Title: Short- and medium-chain fatty acids in the intestine of untransplanted mice

Intestinal tissue from healthy, untreated adult female mice served as the naive reference in a study of how bone marrow transplantation and graft-versus-host disease (GVHD) alter microbially derived fatty acids. Free fatty acids from two to eighteen carbons were measured by targeted GC-MS against stable isotope-labelled standards. Tissue homogenates were normalized to protein content.

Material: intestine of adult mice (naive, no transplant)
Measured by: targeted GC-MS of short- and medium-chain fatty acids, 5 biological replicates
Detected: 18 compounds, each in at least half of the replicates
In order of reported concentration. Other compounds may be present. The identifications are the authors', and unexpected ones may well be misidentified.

Acetic acid
Palmitic acid
Stearic acid
Myristic acid
Pentadecanoic acid
FA 9:0
Heptadecanoic acid
Lauric acid
FA 13:0
Octanoic acid
Butyric acid
Undecanoic acid
Decanoic acid
Propionic acid
Hexanoic acid
Heptanoic acid
Valeric acid
Isovaleric acid

Acetic acid dominates, followed by the long-chain saturated fatty acids palmitic and stearic acid.